Rattus norvegicus Heat shock 70 kDa protein 1B (Hspa1b) [P0DMW1]

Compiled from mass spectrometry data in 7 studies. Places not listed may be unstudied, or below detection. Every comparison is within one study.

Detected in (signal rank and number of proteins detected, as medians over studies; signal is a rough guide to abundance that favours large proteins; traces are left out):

• retina; no. 49 of 350 (1 study)
• cardiomyocyte-neuron co-culture; no. 180 of 2500 (1 study)
• right atrium; no. 630 of 5700 (1 study)
• left atrium; no. 660 of 5600 (1 study)
• right ventricle; no. 750 of 5300 (1 study)
• left ventricle; no. 860 of 5400 (1 study)
• R28 cells; no. 890 of 4200 (1 study)
• cardiomyocytes; no. 1300 of 4000 (1 study)
• biotube graft; no. 980 of 1600 (1 study)

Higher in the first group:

• Tbx18 transduction vs GFP transduction [neonatal rat ventricular myocytes in culture]: 4.2-fold (n=5)